Title: 5566652 Kinesin light chain in Aedes aegypti

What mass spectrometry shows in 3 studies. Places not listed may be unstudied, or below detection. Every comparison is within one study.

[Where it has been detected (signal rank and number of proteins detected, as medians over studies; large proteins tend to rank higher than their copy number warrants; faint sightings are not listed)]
- Aag-2 cells; rank 19 of 1400 (1 study)
- midgut; rank 1400 of 2900 (1 study)
- testis (Aedes aegypti with Wolbachia pipientis); rank 1200 of 2400 (1 study)

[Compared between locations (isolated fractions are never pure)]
- early embryo vs testis [Aedes aegypti]: quantified only in testis (n=3)